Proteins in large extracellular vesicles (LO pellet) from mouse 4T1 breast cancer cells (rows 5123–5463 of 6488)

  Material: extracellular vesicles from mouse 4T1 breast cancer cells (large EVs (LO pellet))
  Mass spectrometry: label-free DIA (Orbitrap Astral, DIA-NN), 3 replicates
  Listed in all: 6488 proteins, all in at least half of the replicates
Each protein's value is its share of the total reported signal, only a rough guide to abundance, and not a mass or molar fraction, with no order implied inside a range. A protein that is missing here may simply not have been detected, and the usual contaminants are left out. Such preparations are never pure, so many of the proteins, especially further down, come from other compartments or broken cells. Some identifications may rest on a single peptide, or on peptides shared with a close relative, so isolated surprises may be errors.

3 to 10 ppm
Gene	Usual location
Abcd1	peroxisome and mitochondrion
Abhd17c	recycling endosome membrane and cell projection
Abtb2	
Acy3	apical cell membrane and cytoplasm
Aftph	cytoplasm and perinuclear region
Agfg2	
Ahsa2	
Akap10	mitochondrion and membrane
Akap8l	nucleus and pml body
Akt1s1	cytoplasm and cytosol
Alg6	endoplasmic reticulum
Als2cl	cytoplasm
Ammecr1	nucleus
Anapc16	cytoplasm and nucleus
Ankrd52	
Ap5z1	cytoplasm and nucleus
Apbb2	endoplasmic reticulum and Golgi
Arfgap1	cytoplasm and Golgi
Arfgap2	cytoplasm and Golgi
Arhgap22	cytoplasm and nucleus
Arid4b	nucleus
Arl5b	
Arpp19	cytoplasm
Asb6	cytoplasm
Asf1a	nucleus and chromosome
Atad2	nucleus
Atg9a	preautophagosomal structure membrane and cytoplasmic vesicle
Atp2b4	membrane and cell projection
Atp5f1e	mitochondrion
Atpaf1	mitochondrion
Atxn1l	nucleus and cell projection
Aurka	cytoplasm and cytoskeleton
Aven	endomembrane system
B3glct	endoplasmic reticulum
B4galt7	Golgi
Bag4	cytoplasm
Baz1a	nucleus
Bckdk	mitochondrion
Bgn	secreted and extracellular space
Bin3	cytoplasm and cytoskeleton
Borcs7	lysosome
Btc	secreted and extracellular space
Cadm4	membrane
Camlg	endoplasmic reticulum
Cd274	cell membrane and early endosome membrane
Cd2bp2	cytoplasm and nucleus
Cd5	cell membrane
Cdc26	nucleus
Cdc37l1	cytoplasm
Cdc73	nucleus
Cdk19	cytoplasm and perinuclear region
Cebpb	nucleus and cytoplasm
Cep41	cytoplasm and cytoskeleton
Cetn2	cytoplasm and cytoskeleton
Cetn3	cytoplasm and cytoskeleton
Cfdp1	chromosome and centromere
Chchd2	nucleus and mitochondrion
Chlsn	secreted
Churc1	
Ckb	cytoplasm and cytosol
Cmc1	mitochondrion
Cmip	nucleus and cytoplasm
Col10a1	secreted and extracellular space
Col5a1	secreted and extracellular space
Col6a1	secreted and extracellular space
Comp	secreted and extracellular space
Coq2	mitochondrion
Cox7a2l	mitochondrion
Cryl1	cytoplasm
Csf1	cell membrane and secreted
Csgalnact2	Golgi
Ctsw	endoplasmic reticulum
Cx3cl1	cell membrane and secreted
Cyb561d2	endoplasmic reticulum and cytoplasmic vesicle membrane
Cyba	cell membrane
Dab2	cytoplasmic vesicle and clathrin-coated vesicle membrane
Dcun1d3	cell membrane and cytoplasm
Ddrgk1	endoplasmic reticulum
Ddx51	nucleus and nucleolus
Ddx59	cytoplasm and nucleus
Dennd11	
Dennd1b	cytoplasm and cytosol
Dennd6a	recycling endosome and cytoplasm
Dgkz	nucleus and cytoplasm
Diablo	mitochondrion and cytoplasm
Dis3l	cytoplasm
Dll4	cell membrane
Dnajc25	membrane
Dsg3	cell membrane and cell junction
Dync2h1	cytoplasm and cytoskeleton
Dync2i1	cell projection and cilium
Ears2	mitochondrion
Eef2k	
Eno2	cytoplasm and cell membrane
Entpd6	Golgi and secreted
Ercc2	nucleus and cytoplasm
Erfe	secreted
Ero1b	endoplasmic reticulum
Ext1	Golgi and endoplasmic reticulum
Fads3	endoplasmic reticulum
Faim	cytoplasm
Fam110a	cytoplasm and cytoskeleton
Fam120c	
Fam185a	
Fam83d	cytoplasm and cytoskeleton
Fam83f	cell membrane
Fam89b	cytoplasm and cell projection
Fars2	mitochondrion
Fbxo11	nucleus and chromosome
Fbxo30	
Fbxo45	secreted and postsynaptic cell membrane
Fdft1	endoplasmic reticulum
Fer	cytoplasm and cytoskeleton
Fhip1b	
Fmod	secreted and extracellular space
Fosl2	nucleus
Galnt10	Golgi
Gde1	cell membrane and cytoplasmic vesicle membrane
Gemin6	nucleus and nucleoplasm
Gga3	Golgi and endosome membrane
Ghdc	endoplasmic reticulum and nucleus
Gid4	
Gigyf2	
Gnl3l	nucleus and nucleolus
Gnptab	Golgi
Golga1	Golgi and cytoplasmic vesicle
Gpatch11	chromosome and centromere
Gpt2	
Gtf2f1	nucleus
Gtpbp6	
Hacl1	peroxisome
Hebp2	cytoplasm and mitochondrion
Hells	nucleus
Hfe	cell membrane
Hook1	cytoplasm and cytoskeleton
Hs6st1	membrane
Hscb	cytoplasm and mitochondrion
Hspbap1	cytoplasm
Iah1	
Idua	lysosome
Igtp	endoplasmic reticulum and cytoplasmic vesicle membrane
Iigp1	cytoplasm and nucleus
Il4r	cell membrane and secreted
Inava	nucleus and cytoplasm
Inpp4a	early endosome membrane and recycling endosome membrane
Ints10	nucleus
Ints11	nucleus and cytoplasm
Ints4	nucleus and cytoplasm
Ints5	nucleus and cytoplasm
Iqgap2	
Irf6	nucleus and cytoplasm
Itpr2	endoplasmic reticulum and cytoplasmic vesicle
Josd1	cell membrane and cytoplasm
Jund	nucleus
Kctd12	presynaptic cell membrane and postsynaptic cell membrane
Kdelr3	endoplasmic reticulum and Golgi
Kdf1	cytoplasm and cell junction
Kdm2b	nucleus and nucleolus
Kif15	cytoplasm and cytoskeleton
Kptn	lysosome and cell projection
Kti12	
Kynu	cytoplasm and cytosol
Lancl3	
Leprotl1	membrane
Letmd1	mitochondrion and nucleus
Lmtk2	membrane
Lrfn4	membrane
Lzts2	cytoplasm and cytoskeleton
Macroh2a2	nucleus and chromosome
Malsu1	mitochondrion
Mau2	nucleus and nucleoplasm
Mavs	mitochondrion and peroxisome
Mbd3	nucleus and chromosome
Mcub	mitochondrion
Me3	mitochondrion
Med1	nucleus
Med15	cytoplasm and nucleus
Med27	nucleus
Med30	nucleus
Med6	nucleus
Metrnl	secreted
Mfn2	mitochondrion
Micu3	mitochondrion
Mkln1	cytoplasm and cytosol
Mlycd	cytoplasm and mitochondrion
Mmaa	mitochondrion and cytoplasm
Mocs1	
Morc3	nucleus and nucleoplasm
Mpdz	cell membrane and apical cell membrane
Mpp7	membrane and lateral cell membrane
Mrpl16	mitochondrion
Mrps18b	mitochondrion
Mrps7	mitochondrion
Msantd2	
Mtatp6	mitochondrion
Mthfs	cytoplasm
Mtmr6	cytoplasm and endoplasmic reticulum
Mtres1	mitochondrion
Naa16	
Nars2	mitochondrion
Ncapg2	nucleus
Ncbp2	nucleus and cytoplasm
Ncbp3	nucleus and cytoplasm
Ndel1	cytoplasm and cytoskeleton
Ndufaf5	mitochondrion
Nelfa	nucleus
Neo1	cell membrane
Nes	
Neu3	cell membrane and membrane
Neurl4	cytoplasm and cytoskeleton
Noc2l	nucleus and nucleoplasm
Nop14	nucleus and nucleolus
Nr2c2ap	nucleus
Nsun4	mitochondrion
Ntn1	secreted and cytoplasm
Nucks1	nucleus and chromosome
Nup35	nucleus and nuclear pore complex
Oard1	nucleus and nucleoplasm
Ostm1	lysosome
Oxsm	mitochondrion
P2ry2	cell membrane
Pah	
Pank3	cytoplasm
Parp16	endoplasmic reticulum
Parp3	nucleus and chromosome
Pars2	mitochondrion
Pask	cytoplasm and nucleus
Pex1	cytoplasm and cytosol
Pex16	peroxisome
Pfkfb4	
Pgap3	Golgi
Pi4kb	endomembrane system and mitochondrion
Pla1a	secreted
Plek	
Plekhb2	recycling endosome membrane
Plekhh3	
Pnpla6	endoplasmic reticulum
Polg2	mitochondrion
Polr1a	nucleus and nucleolus
Pomt2	endoplasmic reticulum
Ppil3	
Ppil4	nucleus
Ppp1r12c	cytoplasm and cytoskeleton
Prex1	cytoplasm and cytosol
Prxl2b	cytoplasm and cytosol
Psmg4	
Pstpip1	cytoplasm and perinuclear region
Ptcd2	mitochondrion
Ptdss1	endoplasmic reticulum
Ptpn2	endoplasmic reticulum and nucleus
Ptpn3	cell membrane and cytoplasm
Q8K207	
Qrsl1	mitochondrion
Rab19	cell membrane
Rab30	membrane and Golgi
Rab40b	cell membrane and cytoplasm
Rab5if	endoplasmic reticulum and mitochondrion
Rabep2	cytoplasm and early endosome
Rad23a	nucleus
Rbck1	
Rbm28	nucleus and nucleolus
Rcc1l	mitochondrion
Rex1bd	
Rgs3	cytoplasm and cell membrane
Rhou	cell membrane and Golgi
Riok3	cytoplasm
Rmdn1	cytoplasm and cytoskeleton
Rnd3	Golgi
Rnf170	endoplasmic reticulum
Rnf7	cytoplasm and nucleus
Rpusd3	mitochondrion
Rrp15	
Safb2	cytoplasm and nucleus
Saraf	endoplasmic reticulum
Sart1	nucleus
Scap	endoplasmic reticulum and Golgi
Sdc2	membrane
Senp3	nucleus and nucleolus
Sh2b1	cytoplasm and membrane
Sh3d19	cytoplasm
Ska1	cytoplasm and cytoskeleton
Slc19a1	cell membrane and apical cell membrane
Slc25a23	mitochondrion
Slc25a25	mitochondrion
Smarcd1	nucleus
Smarcd3	nucleus
Smtn	cytoplasm and cytoskeleton
Smurf1	cytoplasm and cell membrane
Smyd2	cytoplasm and cytosol
Snx7	early endosome membrane
Spats2	cytoplasm
Spc25	nucleus and chromosome
Spns2	cell membrane and endosome membrane
Srd5a3	endoplasmic reticulum
Stim2	endoplasmic reticulum
Stx11	membrane and Golgi
Sumf2	endoplasmic reticulum
Synrg	cytoplasm and cytosol
Szt2	lysosome and peroxisome
Taf5l	nucleus
Taok2	cytoplasmic vesicle membrane and cytoplasm
Tatdn3	nucleus
Tbc1d22a	
Tdrd7	cytoplasm
Tead1	nucleus
Terf1	nucleus and chromosome
Terf2	nucleus and chromosome
Tex2	endoplasmic reticulum and nucleus
Tfap2a	nucleus
Tgfbrap1	cytoplasm and early endosome
Thnsl1	
Thyn1	nucleus
Tigar	cytoplasm and nucleus
Timm17a	mitochondrion
Timmdc1	mitochondrion
Tk2	mitochondrion
Tlr6	cell membrane and cytoplasmic vesicle
Tmbim1	membrane and lysosome
Tmeff1	cell membrane
Tmem17	cell projection and cilium membrane
Tmem179b	membrane
Tmem248	membrane
Tor4a	membrane
Trabd	
Trafd1	
Trim72	cell membrane and sarcolemma
Trmt10c	mitochondrion
Trmt44	cytoplasm
Trmt61a	nucleus
Tubgcp5	cytoplasm and cytoskeleton
Tut4	nucleus and cytoplasm
Ulk3	cytoplasm
Uqcc2	mitochondrion
Uroc1	
Utp18	nucleus and nucleolus
Vamp4	Golgi
Vipas39	cytoplasm and cytoplasmic vesicle
Wnt7b	secreted and extracellular space
Zfyve19	cytoplasm and cytoskeleton
Znf622	cytoplasm and nucleus
Znf638	nucleus